Title: Solanum lycopersicum Heat shock cognate protein 80 (HSC80) [P36181]

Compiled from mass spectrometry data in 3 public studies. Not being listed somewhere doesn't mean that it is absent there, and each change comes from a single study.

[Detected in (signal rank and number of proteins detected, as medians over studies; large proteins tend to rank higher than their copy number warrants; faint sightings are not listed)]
* leaf [#94 of 2100 (1 study)]
* stamen [#160 of 2100 (1 study)]

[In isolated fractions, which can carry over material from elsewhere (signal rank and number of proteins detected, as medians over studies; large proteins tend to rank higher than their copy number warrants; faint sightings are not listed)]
* phloem exudate [#37 of 1900 (1 study)]